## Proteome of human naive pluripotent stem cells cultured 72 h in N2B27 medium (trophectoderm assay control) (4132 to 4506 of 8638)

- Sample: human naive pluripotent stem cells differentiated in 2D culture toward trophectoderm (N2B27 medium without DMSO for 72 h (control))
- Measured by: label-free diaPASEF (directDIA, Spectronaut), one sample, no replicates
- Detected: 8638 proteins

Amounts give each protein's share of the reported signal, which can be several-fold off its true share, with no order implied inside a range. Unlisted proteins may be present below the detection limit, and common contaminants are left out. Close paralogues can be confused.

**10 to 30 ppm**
symbol	name
AAMDC	Mth938 domain-containing protein
AASS	Alpha-aminoadipic semialdehyde synthase, mitochondrial
ABCC4	ATP-binding cassette sub-family C member 4
ABI2	Abl interactor 2
ACAD8	Isobutyryl-CoA dehydrogenase, mitochondrial
ACSF2	Medium-chain acyl-CoA ligase ACSF2, mitochondrial
ACSF3	Malonate--CoA ligase ACSF3, mitochondrial
ACTR8	Actin-related protein 8
ADA	Adenosine deaminase
AEBP2	Zinc finger protein AEBP2
AFAP1L1	Actin filament-associated protein 1-like 1
ALAD	Delta-aminolevulinic acid dehydratase
ALG3	Dol-P-Man:Man(5)GlcNAc(2)-PP-Dol alpha-1,3-mannosyltransferase
ALKBH4	Alpha-ketoglutarate-dependent dioxygenase alkB homolog 4
ANO10	Anoctamin-10
AP3S1	AP-3 complex subunit sigma-1
ARHGEF10	Rho guanine nucleotide exchange factor 10
ARHGEF18	Rho guanine nucleotide exchange factor 18
ASL	Argininosuccinate lyase
ASPSCR1	Tether containing UBX domain for GLUT4
ASXL2	Putative Polycomb group protein ASXL2
ATF6	Cyclic AMP-dependent transcription factor ATF-6 alpha
ATG101	Autophagy-related protein 101
ATG12	Ubiquitin-like protein ATG12
ATG4B	Cysteine protease ATG4B
ATP6V0A2	V-type proton ATPase 116 kDa subunit a 2
ATP9B	Probable phospholipid-transporting ATPase IIB
ATRX	Transcriptional regulator ATRX
BAK1	Bcl-2 homologous antagonist/killer
BCL10	B-cell lymphoma/leukemia 10
BCR	Breakpoint cluster region protein
BECN1	Beclin-1
BORCS6	BLOC-1-related complex subunit 6
BRAP	BRCA1-associated protein
BRCC3	Lys-63-specific deubiquitinase BRCC36
BRD1	Bromodomain-containing protein 1
BRMS1	Breast cancer metastasis-suppressor 1
BRMS1L	Breast cancer metastasis-suppressor 1-like protein
BRWD1	Bromodomain and WD repeat-containing protein 1
C2CD5	C2 domain-containing protein 5
CAAP1	Caspase activity and apoptosis inhibitor 1
CACNA2D2	Voltage-dependent calcium channel subunit alpha-2/delta-2
CARMIL1	F-actin-uncapping protein LRRC16A
CCDC117	Coiled-coil domain-containing protein 117
CCDC93	Coiled-coil domain-containing protein 93
CD109	CD109 antigen
CDC45	Cell division control protein 45 homolog
CDCA2	Cell division cycle-associated protein 2
CDK13	Cyclin-dependent kinase 13
CDS2	Phosphatidate cytidylyltransferase 2
CDY2A	Testis-specific chromodomain protein Y 2
CELF2	CUGBP Elav-like family member 2
CEP85	Centrosomal protein of 85 kDa
CHTF8	Chromosome transmission fidelity protein 8 homolog
CIAO3	Cytosolic iron-sulfur assembly component 3
CLCC1	Chloride channel CLIC-like protein 1
CLK2	Dual specificity protein kinase CLK2
CMC1	COX assembly mitochondrial protein homolog
CMC2	COX assembly mitochondrial protein 2 homolog
CMIP	C-Maf-inducing protein
CNOT7	CCR4-NOT transcription complex subunit 7
COG8	Conserved oligomeric Golgi complex subunit 8
COMTD1	Catechol O-methyltransferase domain-containing protein 1
COPS8	COP9 signalosome complex subunit 8
CSNK1D	Casein kinase I isoform delta
CTDSPL2	CTD small phosphatase-like protein 2
CTTNBP2NL	CTTNBP2 N-terminal-like protein
CUSTOS	Protein CUSTOS
CYB5R1	NADH-cytochrome b5 reductase 1
CYBC1	Cytochrome b-245 chaperone 1
CYP20A1	Cytochrome P450 20A1
DCUN1D4	DCN1-like protein 4
DDX53	Probable ATP-dependent RNA helicase DDX53
DECR2	Peroxisomal 2,4-dienoyl-CoA reductase [(3E)-enoyl-CoA-producing]
DEPTOR	DEP domain-containing mTOR-interacting protein
DIP2B	Disco-interacting protein 2 homolog B
DMXL1	DmX-like protein 1
DNA2	DNA replication ATP-dependent helicase/nuclease DNA2
DNAAF10	Dynein axonemal assembly factor 10
DNAAF2	Protein kintoun
DNAH3	Dynein axonemal heavy chain 3
DNAJC16	DnaJ homolog subfamily C member 16
DPH2	2-(3-amino-3-carboxypropyl)histidine synthase subunit 2
DSC2	Desmocollin-2
DUSP12	Dual specificity protein phosphatase 12
DUSP3	Dual specificity protein phosphatase 3
ECHDC1	Ethylmalonyl-CoA decarboxylase
EEF2K	Eukaryotic elongation factor 2 kinase
EFCAB14	EF-hand calcium-binding domain-containing protein 14
ELOC	Elongin-C
ELP6	Elongator complex protein 6
ENDOG	Endonuclease G, mitochondrial
ENPP1	Ectonucleotide pyrophosphatase/phosphodiesterase family member 1
EPN2	Epsin-2
ERI3	ERI1 exoribonuclease 3
ESPL1	Separin
ETV3	ETS translocation variant 3
EXOC2	Exocyst complex component 2
EXOC5	Exocyst complex component 5
FAM107B	Protein FAM107B
FAM120B	Constitutive coactivator of peroxisome proliferator-activated receptor gamma
FAM184B	Protein FAM184B
FAM210A	Protein FAM210A
FAM32A	Protein FAM32A
FAM83H	Protein FAM83H
FANCD2	Fanconi anemia group D2 protein
FBXL18	F-box/LRR-repeat protein 18
FBXO21	F-box only protein 21
FBXW11	F-box/WD repeat-containing protein 11
FKBP9	Peptidyl-prolyl cis-trans isomerase FKBP9
FMNL2	Formin-like protein 2
FNBP1	Formin-binding protein 1
FUNDC2	FUN14 domain-containing protein 2
GAB1	GRB2-associated-binding protein 1
GAN	Gigaxonin
GCC1	GRIP and coiled-coil domain-containing protein 1
GEMIN8	Gem-associated protein 8
GIT1	ARF GTPase-activating protein GIT1
GNPAT	Dihydroxyacetone phosphate acyltransferase
GOLGA7	Golgin subfamily A member 7
GPATCH8	G patch domain-containing protein 8
GPC2	Glypican-2
GPC4	Glypican-4
GPR107	Protein GPR107
GPRC5A	Retinoic acid-induced protein 3
GTF2H1	General transcription factor IIH subunit 1
GTF2H3	General transcription factor IIH subunit 3
GTF2H4	General transcription factor IIH subunit 4
GTPBP10	GTP-binding protein 10
HAUS5	HAUS augmin-like complex subunit 5
HDGFL1	Hepatoma-derived growth factor-like protein 1
HDHD2	Haloacid dehalogenase-like hydrolase domain-containing protein 2
HEATR6	HEAT repeat-containing protein 6
HEBP2	Heme-binding protein 2
HECTD3	E3 ubiquitin-protein ligase HECTD3
HIP1	Huntingtin-interacting protein 1
HMG20A	High mobility group protein 20A
HOOK3	Protein Hook homolog 3
HTRA2	Serine protease HTRA2, mitochondrial
ICMT	Protein-S-isoprenylcysteine O-methyltransferase
IDH3G	Isocitrate dehydrogenase [NAD] subunit gamma, mitochondrial
ING2	Inhibitor of growth protein 2
INO80	Chromatin-remodeling ATPase INO80
INO80C	INO80 complex subunit C
INPP5B	Type II inositol 1,4,5-trisphosphate 5-phosphatase
INTS1	Integrator complex subunit 1
INTS7	Integrator complex subunit 7
INTS9	Integrator complex subunit 9
IRF6	Interferon regulatory factor 6
ISY1	Pre-mRNA-splicing factor ISY1 homolog
JMJD1C	Probable JmjC domain-containing histone demethylation protein 2C
KAT2A	Histone acetyltransferase KAT2A
KAT6B	Histone acetyltransferase KAT6B
KDM4C	Lysine-specific demethylase 4C
KHDC4	KH homology domain-containing protein 4
KIF16B	Kinesin-like protein KIF16B
KLHL7	Kelch-like protein 7
KMT2B	Histone-lysine N-methyltransferase 2B
KRAS	GTPase KRas
LGALS3	Galectin-3
LPCAT4	Lysophospholipid acyltransferase LPCAT4
LRRC41	Leucine-rich repeat-containing protein 41
LUZP2	Leucine zipper protein 2
LYPLA2	Acyl-protein thioesterase 2
LYRM7	Complex III assembly factor LYRM7
MALT1	Mucosa-associated lymphoid tissue lymphoma translocation protein 1
MAN1B1	Endoplasmic reticulum mannosyl-oligosaccharide 1,2-alpha-mannosidase
MAN2B1	Lysosomal alpha-mannosidase
MAP7	Ensconsin
MAPK10	Mitogen-activated protein kinase 10
MBOAT7	Membrane-bound acylglycerophosphatidylinositol O-acyltransferase MBOAT7
MBTD1	MBT domain-containing protein 1
MEAF6	Chromatin modification-related protein MEAF6
MED18	Mediator of RNA polymerase II transcription subunit 18
MELK	Maternal embryonic leucine zipper kinase
MEN1	Menin
METTL17	Ribosome assembly protein METTL17, mitochondrial
MFN1	Mitofusin-1
MGAT2	Alpha-1,6-mannosyl-glycoprotein 2-beta-N-acetylglucosaminyltransferase
MGLL	Monoglyceride lipase
MGME1	Mitochondrial genome maintenance exonuclease 1
MIA2	Melanoma inhibitory activity protein 2
MICAL1	[F-actin]-monooxygenase MICAL1
MKRN2	E3 ubiquitin-protein ligase makorin-2
MNAT1	CDK-activating kinase assembly factor MAT1
MOSPD2	Motile sperm domain-containing protein 2
MPI	Mannose-6-phosphate isomerase
MRGBP	MRG/MORF4L-binding protein
MRPL34	Large ribosomal subunit protein bL34m
MRPL48	Large ribosomal subunit protein mL48
MRPS14	Small ribosomal subunit protein uS14m
MRPS30	Large ribosomal subunit protein mL65
MTM1	Myotubularin
MXRA8	Matrix remodeling-associated protein 8
MYCBP	c-Myc-binding protein
MYL6	Myosin light polypeptide 6
MZT2A	Mitotic-spindle organizing protein 2A
NABP2	SOSS complex subunit B1
NADK	NAD kinase
NAGLU	Alpha-N-acetylglucosaminidase
NCOA4	Nuclear receptor coactivator 4
NDUFAF7	Protein arginine methyltransferase NDUFAF7, mitochondrial
NDUFS4	NADH dehydrogenase [ubiquinone] iron-sulfur protein 4, mitochondrial
NDUFV3	NADH dehydrogenase [ubiquinone] flavoprotein 3, mitochondrial
NEPRO	Nucleolus and neural progenitor protein
NF2	Merlin
NGLY1	Peptide-N(4)-(N-acetyl-beta-glucosaminyl)asparagine amidase
NHEJ1	Non-homologous end-joining factor 1
NID1	Nidogen-1
NIPBL	Nipped-B-like protein
NRK	Nik-related protein kinase
NSD1	Histone-lysine N-methyltransferase, H3 lysine-36 specific
NSMCE1	Non-structural maintenance of chromosomes element 1 homolog
NUCB1	Nucleobindin-1
OARD1	ADP-ribose glycohydrolase OARD1
OBSL1	Obscurin-like protein 1
OPA3	Optic atrophy 3 protein
OPTN	Optineurin
OXCT1	Succinyl-CoA:3-ketoacid coenzyme A transferase 1, mitochondrial
PALS1	Protein PALS1
PAN2	PAN2-PAN3 deadenylation complex catalytic subunit PAN2
PANK1	Pantothenate kinase 1
PARG	Poly(ADP-ribose) glycohydrolase
PARL	Presenilin-associated rhomboid-like protein, mitochondrial
PARP4	Protein mono-ADP-ribosyltransferase PARP4
PC	Pyruvate carboxylase, mitochondrial
PCBD2	Pterin-4-alpha-carbinolamine dehydratase 2
PCCA	Propionyl-CoA carboxylase alpha chain, mitochondrial
PDCD2L	Programmed cell death protein 2-like
PDLIM2	PDZ and LIM domain protein 2
PGGT1B	Geranylgeranyl transferase type-1 subunit beta
PHF14	PHD finger protein 14
PHKA2	Phosphorylase b kinase regulatory subunit alpha, liver isoform
PHRF1	PHD and RING finger domain-containing protein 1
PIK3CB	Phosphatidylinositol 4,5-bisphosphate 3-kinase catalytic subunit beta isoform
PIKFYVE	1-phosphatidylinositol 3-phosphate 5-kinase
PINX1	PIN2/TERF1-interacting telomerase inhibitor 1
PIP4K2B	Phosphatidylinositol 5-phosphate 4-kinase type-2 beta
PIP4P1	Type 1 phosphatidylinositol 4,5-bisphosphate 4-phosphatase
PIP5K1A	Phosphatidylinositol 4-phosphate 5-kinase type-1 alpha
PLB1	Phospholipase B1, membrane-associated
PLBD2	Putative phospholipase B-like 2
PLEKHB2	Pleckstrin homology domain-containing family B member 2
PLPP2	Phospholipid phosphatase 2
PLS1	Plastin-1
PMS1	PMS1 protein homolog 1
PMS2	Mismatch repair endonuclease PMS2
POLR3E	DNA-directed RNA polymerase III subunit RPC5
POLR3G	DNA-directed RNA polymerase III subunit RPC7
POM121C	Nuclear envelope pore membrane protein POM 121C
POP4	Ribonuclease P protein subunit p29
PPFIBP1	Liprin-beta-1
PPP1R9B	Neurabin-2
PPP2CB	Serine/threonine-protein phosphatase 2A catalytic subunit beta isoform
PPP2R1B	Serine/threonine-protein phosphatase 2A 65 kDa regulatory subunit A beta isoform
PRAG1	Inactive tyrosine-protein kinase PRAG1
PRUNE1	Exopolyphosphatase PRUNE1
PTDSS2	Phosphatidylserine synthase 2
PTPN6	Tyrosine-protein phosphatase non-receptor type 6
PURB	Transcriptional regulator protein Pur-beta
PVR	Poliovirus receptor
RAI14	Ankycorbin
RANBP10	Ran-binding protein 10
RBBP9	Serine hydrolase RBBP9
RBM15B	Putative RNA-binding protein 15B
RBM38	RNA-binding protein 38
RELCH	RAB11-binding protein RELCH
RENBP	N-acylglucosamine 2-epimerase
REST	RE1-silencing transcription factor
RFX1	MHC class II regulatory factor RFX1
RIOK2	Serine/threonine-protein kinase RIO2
RIOX2	Ribosomal oxygenase 2
RNASET2	Ribonuclease T2
RNF113A	E3 ubiquitin-protein ligase RNF113A
RNF19B	E3 ubiquitin-protein ligase RNF19B
RNF220	E3 ubiquitin-protein ligase RNF220
RNF7	RING-box protein 2
RNPC3	RNA-binding region-containing protein 3
ROCK1	Rho-associated protein kinase 1
RPAP2	Putative RNA polymerase II subunit B1 CTD phosphatase RPAP2
RRAD	GTP-binding protein RAD
RREB1	Ras-responsive element-binding protein 1
RSBN1	Lysine-specific demethylase 9
RSF1	Remodeling and spacing factor 1
RTN2	Reticulon-2
RYR3	Ryanodine receptor 3
SCAF1	Splicing factor, arginine/serine-rich 19
SCPEP1	Retinoid-inducible serine carboxypeptidase
SCRN2	Secernin-2
SELENOS	Selenoprotein S
SFSWAP	Splicing factor, suppressor of white-apricot homolog
SHPRH	E3 ubiquitin-protein ligase SHPRH
SHROOM2	Protein Shroom2
SIPA1L1	Signal-induced proliferation-associated 1-like protein 1
SKIC3	Superkiller complex protein 3
SKP1	S-phase kinase-associated protein 1
SLAIN2	SLAIN motif-containing protein 2
SLC25A44	Solute carrier family 25 member 44
SLC26A6	Solute carrier family 26 member 6
SLC39A10	Zinc transporter ZIP10
SLC39A14	Metal cation symporter ZIP14
SLC39A7	Zinc transporter SLC39A7
SLC44A1	Choline transporter-like protein 1
SLC4A10	Sodium-driven chloride bicarbonate exchanger
SLU7	Pre-mRNA-splicing factor SLU7
SMG5	Nonsense-mediated mRNA decay factor SMG5
SNAPIN	SNARE-associated protein Snapin
SNRNP27	U4/U6.U5 small nuclear ribonucleoprotein 27 kDa protein
SNX18	Sorting nexin-18
SNX8	Sorting nexin-8
SPC25	Kinetochore protein Spc25
SRCAP	Helicase SRCAP
STARD7	StAR-related lipid transfer protein 7, mitochondrial
STK39	STE20/SPS1-related proline-alanine-rich protein kinase
STX3	Syntaxin-3
STYX	Serine/threonine/tyrosine-interacting protein
SUCLG2	Succinate--CoA ligase [GDP-forming] subunit beta, mitochondrial
SURF1	Surfeit locus protein 1
TAF12	Transcription initiation factor TFIID subunit 12
TAF3	Transcription initiation factor TFIID subunit 3
TAF5	Transcription initiation factor TFIID subunit 5
TAF6	Transcription initiation factor TFIID subunit 6
TAOK1	Serine/threonine-protein kinase TAO1
TBC1D10B	TBC1 domain family member 10B
TBC1D17	TBC1 domain family member 17
TBC1D22A	TBC1 domain family member 22A
TBK1	Serine/threonine-protein kinase TBK1
TCF20	Transcription factor 20
TEAD4	Transcriptional enhancer factor TEF-3
THADA	tRNA (32-2'-O)-methyltransferase regulator THADA
TIMMDC1	Complex I assembly factor TIMMDC1, mitochondrial
TINF2	TERF1-interacting nuclear factor 2
TLK2	Serine/threonine-protein kinase tousled-like 2
TM9SF1	Transmembrane 9 superfamily member 1
TMBIM1	Protein lifeguard 3
TMEM106B	Transmembrane protein 106B
TMEM201	Transmembrane protein 201
TMX4	Thioredoxin-related transmembrane protein 4
TNRC18	Trinucleotide repeat-containing gene 18 protein
TP53BP2	Apoptosis-stimulating of p53 protein 2
TPP1	Tripeptidyl-peptidase 1
TRAPPC11	Trafficking protein particle complex subunit 11
TRAPPC12	Trafficking protein particle complex subunit 12
TRIOBP	TRIO and F-actin-binding protein
TRUB1	Pseudouridylate synthase TRUB1
TSEN34	tRNA-splicing endonuclease subunit Sen34
TTC38	Tetratricopeptide repeat protein 38
TTF2	Transcription termination factor 2
TYW1	S-adenosyl-L-methionine-dependent tRNA 4-demethylwyosine synthase TYW1
UBE2A	Ubiquitin-conjugating enzyme E2 A
UBTD2	Ubiquitin domain-containing protein 2
UNC119B	Protein unc-119 homolog B
UQCC2	Ubiquinol-cytochrome c reductase complex assembly factor 2
USP46	Ubiquitin carboxyl-terminal hydrolase 46
VIPAS39	Spermatogenesis-defective protein 39 homolog
VPS26C	Vacuolar protein sorting-associated protein 26C
VPS41	Vacuolar protein sorting-associated protein 41 homolog
VPS52	Vacuolar protein sorting-associated protein 52 homolog
VPS53	Vacuolar protein sorting-associated protein 53 homolog
VRK2	Serine/threonine-protein kinase VRK2
WDR45B	WD repeat domain phosphoinositide-interacting protein 3
WDR73	Integrator complex assembly factor WDR73
WDR89	WD repeat-containing protein 89
WWP1	NEDD4-like E3 ubiquitin-protein ligase WWP1
YIPF3	Protein YIPF3
ZC3H7A	Zinc finger CCCH domain-containing protein 7A
ZGPAT	Zinc finger CCCH-type with G patch domain-containing protein
ZNF146	Zinc finger protein OZF
ZNF208	Zinc finger protein 208
ZNF24	Zinc finger protein 24
ZNF649	Zinc finger protein 649
ZNF687	Zinc finger protein 687
ZNF830	Zinc finger protein 830
ZSCAN10	Zinc finger and SCAN domain-containing protein 10
ZWILCH	Protein zwilch homolog